ROHU_025440 – Amine oxidase, Labeo rohita [A0A498MFT1]

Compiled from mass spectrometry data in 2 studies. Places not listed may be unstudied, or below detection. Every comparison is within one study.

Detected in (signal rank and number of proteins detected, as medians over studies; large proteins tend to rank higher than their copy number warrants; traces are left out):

• intestine — #380 of 2000 (1 study)
• kidney (Labeo rohita with Edwardsiella tarda) — #330 of 660 (1 study)
• kidney — #420 of 820 (1 study)